**Pantothenate synthetase (panC), Zymomonas mobilis**

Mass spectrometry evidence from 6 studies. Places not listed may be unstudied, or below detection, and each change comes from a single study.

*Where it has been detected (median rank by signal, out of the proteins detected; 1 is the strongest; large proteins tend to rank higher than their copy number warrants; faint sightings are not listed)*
cultured cells | no. 810 of 1500 (6 studies, 670 to 950)

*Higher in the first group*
cellobiose-adapted growth vs glucose growth, in extracellular fraction (culture supernatant) of Zymomonas mobilis ZM4 expressing Caulobacter crescentus glycosyl hydrolase GH3: 1.7x (n=3)
25% hydrolysate vs minimal medium, in Zymomonas mobilis ZM4 cultures grown anaerobically: 1.6x (n=3)
50% hydrolysate vs minimal medium, in Zymomonas mobilis ZM4 cultures grown anaerobically: 1.6x (n=3)
100% hydrolysate vs minimal medium, in Zymomonas mobilis ZM4 cultures grown anaerobically: 2.5x (n=3)